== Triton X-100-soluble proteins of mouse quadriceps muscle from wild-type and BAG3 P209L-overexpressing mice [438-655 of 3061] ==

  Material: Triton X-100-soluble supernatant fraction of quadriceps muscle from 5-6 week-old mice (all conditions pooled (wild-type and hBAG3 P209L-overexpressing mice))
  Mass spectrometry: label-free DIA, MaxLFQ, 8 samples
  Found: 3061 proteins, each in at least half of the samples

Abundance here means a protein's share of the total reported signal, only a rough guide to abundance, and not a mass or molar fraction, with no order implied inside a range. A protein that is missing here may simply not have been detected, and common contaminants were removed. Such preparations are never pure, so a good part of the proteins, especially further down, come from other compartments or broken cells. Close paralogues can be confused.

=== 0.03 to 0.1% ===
  Arf4/Arf5 (ADP-ribosylation factor 4) [P61750] [known location: Golgi and membrane]
  Atp1b2 (Sodium/potassium-transporting ATPase subunit beta-2) [P14231] [known location: cell membrane]
  C3 (Complement C3) [P01027] [known location: secreted and cell surface]
  Cacnb3/Cacnb1 (Voltage-dependent L-type calcium channel subunit beta-3) [P54285] [known location: cytoplasm]
  Calm1/Calm2/Calm3 (Calmodulin-1) [P0DP26] [known location: cytoplasm and cytoskeleton]
  Capn1 (Calpain-1 catalytic subunit) [O35350] [known location: cytoplasm and cell membrane]
  Dysf (Dysferlin) [Q9ESD7] [known location: cell membrane and sarcolemma]
  Eef1b (Elongation factor 1-beta) [O70251]
  Etfdh (Electron transfer flavoprotein-ubiquinone oxidoreductase, mitochondrial) [Q921G7] [known location: mitochondrion]
  Glrx3 (Glutaredoxin-3) [Q9CQM9] [known location: cytoplasm and cytosol]
  Hnrnpa3 (Heterogeneous nuclear ribonucleoprotein A3) [Q8BG05] [known location: nucleus]
  Klhl40 (Kelch-like protein 40) [Q9D783] [known location: cytoplasm and myofibril]
  Lcmt1 (Leucine carboxyl methyltransferase 1) [A0A0U1RNF2]
  Ndufa6 (NADH dehydrogenase [ubiquinone] 1 alpha subcomplex subunit 6) [Q9CQZ5] [known location: mitochondrion]
  Ndufv3 (NADH dehydrogenase [ubiquinone] flavoprotein 3, mitochondrial) [Q8BK30] [known location: mitochondrion]
  Nsfl1c (NSFL1 cofactor p47) [Q9CZ44] [known location: nucleus and Golgi]
  Nutf2 (Nuclear transport factor 2) [P61971] [known location: cytoplasm and cytosol]
  Pgp (Glycerol-3-phosphate phosphatase) [Q8CHP8]
  Ppp1r3a (Protein phosphatase 1 regulatory subunit 3A) [Q99MR9] [known location: membrane]
  Prkar2a (cAMP-dependent protein kinase type II-alpha regulatory subunit) [P12367] [known location: cytoplasm and cell membrane]
  Rab1a (Ras-related protein Rab-1A) [P62821] [known location: Golgi and endoplasmic reticulum]
  Rdx (Radixin) [P26043] [known location: cell membrane and cytoplasm]
  Rpl10a (Large ribosomal subunit protein uL1) [P53026] [known location: cytoplasm]
  Rpl26 (Large ribosomal subunit protein uL24) [P61255] [known location: cytoplasm]
  Rpn1 (Dolichyl-diphosphooligosaccharide--protein glycosyltransferase subunit 1) [Q91YQ5] [known location: endoplasmic reticulum]
  Serpina1b (Alpha-1-antitrypsin 1-2) [P22599] [known location: secreted]
  Slc2a4 (Solute carrier family 2, facilitated glucose transporter member 4) [P14142] [known location: cell membrane and endomembrane system]
  Smpx (Small muscular protein) [Q9DC77]
  Spr (Sepiapterin reductase) [Q64105] [known location: cytoplasm]
  Vcl (Vinculin) [Q64727] [known location: cell membrane and cell junction]

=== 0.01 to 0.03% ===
  Aamdc (Mth938 domain-containing protein) [Q8R0P4] [known location: cytoplasm]
  Acot9 (Acyl-coenzyme A thioesterase 9, mitochondrial) [Q9R0X4] [known location: mitochondrion]
  Acp1 (Low molecular weight phosphotyrosine protein phosphatase) [Q9D358] [known location: cytoplasm]
  Ahnak2 (AHNAK nucleoprotein 2) [A0A7N9VR94]
  Aifm1 (Apoptosis-inducing factor 1, mitochondrial) [Q9Z0X1] [known location: mitochondrion and cytoplasm]
  Aimp1 (Aminoacyl tRNA synthase complex-interacting multifunctional protein 1) [P31230] [known location: nucleus and cytoplasm]
  Ak3 (GTP:AMP phosphotransferase AK3, mitochondrial) [Q9WTP7] [known location: mitochondrion]
  Aldoc (Fructose-bisphosphate aldolase C) [P05063]
  Ankrd2 (Ankyrin repeat domain-containing protein 2) [Q9WV06] [known location: cytoplasm and myofibril]
  Anxa4 (Annexin A4) [P97429] [known location: zymogen granule membrane]
  Anxa7 (Annexin A7) [Q07076]
  Aqp1 (Aquaporin-1) [Q02013] [known location: cell membrane]
  Arf5 (ADP-ribosylation factor 5) [P84084] [known location: Golgi and cytoplasm]
  Arl8b (ADP-ribosylation factor-like protein 8B) [Q9CQW2] [known location: late endosome membrane and lysosome]
  Arpc4 (Actin-related protein 2/3 complex subunit 4) [P59999] [known location: cytoplasm and cytoskeleton]
  Asrgl1 (Isoaspartyl peptidase/L-asparaginase) [Q8C0M9] [known location: cytoplasm]
  Atic (Bifunctional purine biosynthesis protein ATIC) [Q9CWJ9] [known location: cytoplasm and cytosol]
  Atl2 (Atlastin-2) [Q6PA06] [known location: endoplasmic reticulum]
  Atox1 (Copper transport protein ATOX1) [O08997]
  Bcat2 (Branched-chain-amino-acid aminotransferase, mitochondrial) [O35855] [known location: mitochondrion]
  Bgn (Biglycan) [P28653] [known location: secreted and extracellular space]
  Bzw2 (eIF5-mimic protein 1) [Q91VK1] [known location: cytoplasm]
  C1qbp (Complement component 1 Q subcomponent-binding protein, mitochondrial) [O35658] [known location: mitochondrion and nucleus]
  C4b (Complement C4-B) [P01029] [known location: secreted and cell surface]
  Ca2 (Carbonic anhydrase 2) [P00920] [known location: cytoplasm and cell membrane]
  Cab39l (Calcium-binding protein 39-like) [Q9DB16]
  Cacng6 (Voltage-dependent calcium channel gamma-6 subunit) [Q8VHW3] [known location: cell membrane]
  Cand2 (Cullin-associated NEDD8-dissociated protein 2) [Q6ZQ73] [known location: nucleus]
  Canx (Calnexin) [P35564] [known location: endoplasmic reticulum and mitochondrion]
  Cap2 (Adenylyl cyclase-associated protein 2) [Q9CYT6] [known location: cell membrane]
  Capn2 (Calpain-2 catalytic subunit) [O08529] [known location: cytoplasm and cell membrane]
  Capns1 (Calpain small subunit 1) [O88456] [known location: cytoplasm and cell membrane]
  Capzb (F-actin-capping protein subunit beta) [P47757] [known location: cytoplasm and cytoskeleton]
  Carnmt1 (Carnosine N-methyltransferase) [Q80UY1] [known location: cytoplasm and cytosol]
  Cav1 (Caveolin-1) [P49817] [known location: Golgi and cell membrane]
  Cav3 (Caveolin-3) [P51637] [known location: Golgi and cell membrane]
  Cavin2 (Caveolae-associated protein 2) [Q63918] [known location: cytoplasm and cytosol]
  Cavin4 (Caveolae-associated protein 4) [A2AMM0] [known location: cytoplasm and myofibril]
  Cbr1 (Carbonyl reductase [NADPH] 1) [P48758] [known location: cytoplasm]
  Cct2 (T-complex protein 1 subunit beta) [P80314] [known location: cytoplasm]
  Cct4 (T-complex protein 1 subunit delta) [P80315] [known location: cytoplasm and melanosome]
  Cdc42 (Cell division control protein 42 homolog) [P60766] [known location: cell membrane and midbody]
  Cdnf (Cerebral dopamine neurotrophic factor) [Q8CC36] [known location: secreted]
  Ces1c (Carboxylesterase 1C) [P23953] [known location: endoplasmic reticulum]
  Cfl1 (Cofilin-1) [P18760] [known location: nucleus and cytoplasm]
  Cltc (Clathrin heavy chain 1) [Q68FD5] [known location: cytoplasmic vesicle membrane and membrane]
  Cndp2 (Cytosolic non-specific dipeptidase) [Q9D1A2] [known location: cytoplasm]
  Coq10a (Coenzyme Q10A) [E9Q3H6]
  Coq7 (NADPH-dependent 3-demethoxyubiquinone 3-hydroxylase, mitochondrial) [P97478] [known location: mitochondrion]
  Cpt1a/Cpt1b (Carnitine O-palmitoyltransferase 1, liver isoform) [P97742] [known location: mitochondrion]
  Cpt2 (Carnitine O-palmitoyltransferase 2, mitochondrial) [P52825] [known location: mitochondrion]
  Ctsb (Cathepsin B) [P10605] [known location: lysosome and melanosome]
  Cyb5b (Cytochrome b5 type B) [Q9CQX2] [known location: mitochondrion]
  Cyb5r1 (NADH-cytochrome b5 reductase 1) [Q9DB73] [known location: membrane]
  Dag1 (Dystroglycan 1) [Q62165] [known location: secreted and extracellular space]
  Dars1 (Aspartate--tRNA ligase, cytoplasmic) [Q922B2] [known location: cytoplasm]
  Dcn (Decorin) [P28654] [known location: secreted and extracellular space]
  Dctn2 (Dynactin subunit 2) [Q99KJ8] [known location: cytoplasm and cytoskeleton]
  Ddost (Dolichyl-diphosphooligosaccharide--protein glycosyltransferase 48 kDa subunit) [O54734] [known location: endoplasmic reticulum]
  Dnm1l (Dynamin-1-like protein) [Q8K1M6] [known location: cytoplasm and cytosol]
  Dpp3 (Dipeptidyl peptidase 3) [Q99KK7] [known location: cytoplasm and cytosol]
  Drg1 (Developmentally-regulated GTP-binding protein 1) [P32233] [known location: nucleus and cytoplasm]
  Dusp29 (Dual specificity phosphatase 29) [Q8BK84] [known location: cytoplasm and nucleus]
  Ehd4 (EH domain-containing protein 4) [Q9EQP2] [known location: early endosome membrane and recycling endosome membrane]
  Eif3j1/Eif3j2 (Eukaryotic translation initiation factor 3 subunit J-A) [Q3UGC7] [known location: cytoplasm]
  Eif4a2 (Eukaryotic initiation factor 4A-II) [P10630]
  Eif4h (Eukaryotic translation initiation factor 4H) [Q9WUK2] [known location: cytoplasm and perinuclear region]
  Fabp5 (Fatty acid-binding protein 5) [Q05816] [known location: cytoplasm and nucleus]
  Fam162a (Protein FAM162A) [Q9D6U8] [known location: mitochondrion]
  Fasn (Fatty acid synthase) [P19096] [known location: cytoplasm and melanosome]
  Fga (Fibrinogen alpha chain) [E9PV24] [known location: secreted]
  Gars1 (Glycine--tRNA ligase) [Q9CZD3] [known location: cytoplasm and mitochondrion]
  Gbe1 (1,4-alpha-glucan-branching enzyme) [Q9D6Y9]
  Gdi1 (Rab GDP dissociation inhibitor alpha) [P50396] [known location: cytoplasm and Golgi]
  Gdpd1 (Lysophospholipase D GDPD1) [Q9CRY7] [known location: cytoplasm and membrane]
  Grhpr (Glyoxylate reductase/hydroxypyruvate reductase) [Q91Z53]
  Hagh (Hydroxyacylglutathione hydrolase, mitochondrial) [Q99KB8] [known location: mitochondrion and cytoplasm]
  Hdgf (Hepatoma-derived growth factor) [P51859] [known location: nucleus and cytoplasm]
  Hdhd2 (Haloacid dehalogenase-like hydrolase domain-containing protein 2) [Q3UGR5]
  Hibadh (3-hydroxyisobutyrate dehydrogenase, mitochondrial) [Q99L13] [known location: mitochondrion]
  Hnrnpa2b1 (Heterogeneous nuclear ribonucleoproteins A2/B1) [O88569] [known location: nucleus and nucleoplasm]
  Hrc (Histidine-rich calcium-binding protein) [G5E8J6]
  Hsp90aa1 (Heat shock protein HSP 90-alpha) [P07901] [known location: nucleus and cytoplasm]
  Hspa4 (Heat shock 70 kDa protein 4) [Q61316] [known location: cytoplasm]
  Kera (Keratocan) [O35367] [known location: secreted and extracellular space]
  Kgd4 (Alpha-ketoglutarate dehydrogenase component 4) [Q9CQX8] [known location: mitochondrion]
  Kng1 (Kininogen-1) [O08677] [known location: secreted and extracellular space]
  L2hgdh (L-2-hydroxyglutarate dehydrogenase, mitochondrial) [Q91YP0] [known location: mitochondrion]
  Lactb2 (Endoribonuclease LACTB2) [Q99KR3] [known location: mitochondrion]
  Lmna (Prelamin-A/C) [P48678] [known location: nucleus and nucleoplasm]
  Lrrc20 (Leucine-rich repeat-containing protein 20) [Q8CI70]
  Lta4h (Leukotriene A-4 hydrolase) [P24527] [known location: cytoplasm]
  Map2k3 (Dual specificity mitogen-activated protein kinase kinase 3) [O09110]
  Mcts1 (Malignant T-cell-amplified sequence 1) [Q9DB27] [known location: cytoplasm]
  Mcu (Calcium uniporter protein, mitochondrial) [Q3UMR5] [known location: mitochondrion]
  Mgst3 (Glutathione S-transferase 3, mitochondrial) [Q9CPU4] [known location: mitochondrion]
  Mpi (Mannose-6-phosphate isomerase) [Q924M7] [known location: cytoplasm]
  Mpst (3-mercaptopyruvate sulfurtransferase) [Q99J99] [known location: cytoplasm and mitochondrion]
  Msn (Moesin) [P26041] [known location: cell membrane and cytoplasm]
  Myoz1 (Myozenin-1) [Q9JK37] [known location: nucleus and cell projection]
  Myoz3 (Myozenin-3) [Q8R4E4] [known location: cytoplasm and myofibril]
  Nampt (Nicotinamide phosphoribosyltransferase) [Q99KQ4] [known location: nucleus and cytoplasm]
  Napa (Alpha-soluble NSF attachment protein) [Q9DB05] [known location: cell membrane]
  Nars1 (Asparagine--tRNA ligase, cytoplasmic) [Q8BP47] [known location: cytoplasm]
  Ncl (Nucleolin) [P09405] [known location: nucleus and nucleolus]
  Ndufa11 (NADH dehydrogenase [ubiquinone] 1 alpha subcomplex subunit 11) [Q9D8B4] [known location: mitochondrion]
  Ndufb1 (NADH dehydrogenase [ubiquinone] 1 beta subcomplex subunit 1) [P0DN34] [known location: mitochondrion]
  Ndufc2 (NADH dehydrogenase [ubiquinone] 1 subunit C2) [Q9CQ54] [known location: mitochondrion]
  Nras (GTPase NRas) [P08556] [known location: cell membrane and Golgi]
  Nt5c3a (Cytosolic 5'-nucleotidase 3A) [Q9D020] [known location: cytoplasm]
  Obscn (Obscurin) [A2AAJ9] [known location: cytoplasm and myofibril]
  Ola1 (Obg-like ATPase 1) [Q9CZ30] [known location: cytoplasm and nucleus]
  Oxsr1 (Serine/threonine-protein kinase OSR1) [Q6P9R2] [known location: cytoplasm]
  Pabpc4 (Polyadenylate-binding protein) [Q6PHQ9]
  Pacsin3 (Protein kinase C and casein kinase II substrate protein 3) [Q99JB8] [known location: cytoplasm and cell membrane]
  Pcca (Propionyl-CoA carboxylase alpha chain, mitochondrial) [Q91ZA3] [known location: mitochondrion]
  Pccb (Propionyl-CoA carboxylase beta chain, mitochondrial) [Q99MN9] [known location: mitochondrion]
  Pdp1 ([Pyruvate dehydrogenase [acetyl-transferring]]-phosphatase 1, mitochondrial) [Q3UV70] [known location: mitochondrion]
  Pgd (6-phosphogluconate dehydrogenase, decarboxylating) [Q9DCD0] [known location: cytoplasm]
  Pgls (6-phosphogluconolactonase) [Q9CQ60] [known location: cytoplasm]
  Pitpna (Phosphatidylinositol transfer protein alpha isoform) [P53810] [known location: cytoplasm and nucleus]
  Pon3 (Serum paraoxonase/lactonase 3) [Q62087] [known location: secreted and extracellular space]
  Ppa1 (Inorganic pyrophosphatase) [Q9D819] [known location: cytoplasm]
  Ppp1cb (Serine/threonine-protein phosphatase PP1-beta catalytic subunit) [P62141] [known location: cytoplasm and nucleus]
  Prxl2b (Prostamide/prostaglandin F synthase) [Q9DB60] [known location: cytoplasm and cytosol]
  Psma1 (Proteasome subunit alpha type-1) [Q9R1P4] [known location: cytoplasm and nucleus]
  Psma3 (Proteasome subunit alpha type-3) [O70435] [known location: cytoplasm and nucleus]
  Psma4 (Proteasome subunit alpha type-4) [Q9R1P0] [known location: cytoplasm and nucleus]
  Psmb1 (Proteasome subunit beta type-1) [O09061] [known location: cytoplasm and nucleus]
  Psmb2 (Proteasome subunit beta type-2) [Q9R1P3] [known location: cytoplasm and nucleus]
  Psmb7 (Proteasome subunit beta type-7) [P70195] [known location: cytoplasm and nucleus]
  Psmc2 (26S proteasome regulatory subunit 7) [P46471] [known location: cytoplasm]
  Psmc3 (26S proteasome regulatory subunit 6A) [O88685] [known location: cytoplasm and nucleus]
  Psmc5 (26S proteasome regulatory subunit 8) [P62196] [known location: cytoplasm and nucleus]
  Psmc6 (26S proteasome regulatory subunit 10B) [P62334] [known location: cytoplasm and nucleus]
  Psmd1 (26S proteasome non-ATPase regulatory subunit 1) [Q3TXS7]
  Psmd11 (26S proteasome non-ATPase regulatory subunit 11) [Q8BG32]
  Psmd13 (26S proteasome non-ATPase regulatory subunit 13) [Q9WVJ2]
  Psmd3 (26S proteasome non-ATPase regulatory subunit 3) [P14685]
  Psmd4 (26S proteasome non-ATPase regulatory subunit 4) [O35226]
  Pzp (Pregnancy zone protein) [Q61838] [known location: secreted]
  Rab18 (Ras-related protein Rab-18) [P35293] [known location: endoplasmic reticulum and Golgi]
  Rab2a (Ras-related protein Rab-2A) [P53994] [known location: endoplasmic reticulum and melanosome]
  Rab7a (Ras-related protein Rab-7a) [P51150] [known location: cytoplasmic vesicle and phagosome membrane]
  Rad23b (UV excision repair protein RAD23 homolog B) [P54728] [known location: nucleus and cytoplasm]
  Rap1a/Rap1b (Ras-related protein Rap-1A) [P62835] [known location: cell membrane and cell junction]
  Rars1 (Arginine--tRNA ligase, cytoplasmic) [Q9D0I9] [known location: cytoplasm and cytosol]
  Rpl11 (Large ribosomal subunit protein uL5) [Q9CXW4] [known location: nucleus and nucleolus]
  Rpl14 (Large ribosomal subunit protein eL14) [Q9CR57] [known location: cytoplasm]
  Rpl15 (Large ribosomal subunit protein eL15) [Q9CZM2] [known location: cytoplasm]
  Rpl17 (Large ribosomal subunit protein uL22) [Q9CPR4] [known location: cytoplasm]
  Rpl18 (Large ribosomal subunit protein eL18) [P35980] [known location: cytoplasm and cytosol]
  Rpl23 (Large ribosomal subunit protein uL14) [P62830] [known location: cytoplasm]
  Rpl27 (Large ribosomal subunit protein eL27) [P61358] [known location: cytoplasm and cytosol]
  Rpl7 (Large ribosomal subunit protein uL30) [P14148] [known location: cytoplasm]
  Rpl9 (Large ribosomal subunit protein uL6) [P51410] [known location: cytoplasm]
  Rpn2 (Dolichyl-diphosphooligosaccharide--protein glycosyltransferase subunit 2) [Q9DBG6] [known location: endoplasmic reticulum]
  Rps13 (Small ribosomal subunit protein uS15) [P62301] [known location: cytoplasm and nucleus]
  Rps14 (Small ribosomal subunit protein uS11) [P62264] [known location: cytoplasm and nucleus]
  Rps15a (Small ribosomal subunit protein uS8) [P62245] [known location: cytoplasm and nucleus]
  Rps18 (Small ribosomal subunit protein uS13) [P62270] [known location: cytoplasm]
  Rps19 (Small ribosomal subunit protein eS19) [Q9CZX8] [known location: cytoplasm and nucleus]
  Rps4x (Small ribosomal subunit protein eS4) [P62702] [known location: cytoplasm and nucleus]
  Samhd1 (Deoxynucleoside triphosphate triphosphohydrolase SAMHD1) [Q60710] [known location: nucleus and chromosome]
  Samm50 (Sorting and assembly machinery component 50 homolog) [Q8BGH2] [known location: mitochondrion and cytoplasm]
  Serbp1 (SERPINE1 mRNA-binding protein 1) [Q9CY58] [known location: cytoplasm and nucleus]
  Sgca (Alpha-sarcoglycan) [P82350] [known location: cell membrane and sarcolemma]
  Skp1 (S-phase kinase-associated protein 1) [Q9WTX5]
  Slc16a3 (Monocarboxylate transporter 4) [P57787] [known location: cell membrane and basolateral cell membrane]
  Slc37a4 (Solute carrier family 37 (glucose-6-phosphate transporter), member 4) [A0A1L1SUI3]
  Sms (Spermine synthase) [P97355]
  Smtnl2 (Smoothelin-like protein 2) [Q8CI12]
  Snta1 (Alpha-1-syntrophin) [Q61234] [known location: cell membrane and sarcolemma]
  Ssr1 (Translocon-associated protein subunit alpha) [Q9CY50] [known location: endoplasmic reticulum]
  St13 (Hsc70-interacting protein) [Q99L47] [known location: cytoplasm]
  Stbd1 (Starch-binding domain-containing protein 1) [Q8C7E7] [known location: preautophagosomal structure membrane and endoplasmic reticulum]
  Syncrip (Heterogeneous nuclear ribonucleoprotein Q) [Q7TMK9] [known location: nucleus and nucleoplasm]
  Tagln2 (Transgelin-2) [Q9WVA4]
  Tcp1 (T-complex protein 1 subunit alpha) [P11983] [known location: cytoplasm and cytosol]
  Tfam (Transcription factor A, mitochondrial) [P40630] [known location: mitochondrion and nucleus]
  Thbs4 (Thrombospondin-4) [Q9Z1T2] [known location: endoplasmic reticulum and sarcoplasmic reticulum]
  Tubb5 (Tubulin beta-5 chain) [P99024] [known location: cytoplasm and cytoskeleton]
  Txnl1 (Thioredoxin-like protein 1) [Q8CDN6] [known location: cytoplasm and nucleus]
  Ube2m (NEDD8-conjugating enzyme Ubc12) [P61082]
  Uchl3 (Ubiquitin carboxyl-terminal hydrolase isozyme L3) [Q9JKB1] [known location: cytoplasm]
  Usp5 (Ubiquitin carboxyl-terminal hydrolase 5) [P56399] [known location: cytoplasm and stress granule]
  Wars1 (Tryptophan--tRNA ligase, cytoplasmic) [P32921] [known location: cytoplasm]
  Yars1 (Tyrosine--tRNA ligase, cytoplasmic) [Q91WQ3] [known location: cytoplasm and nucleus]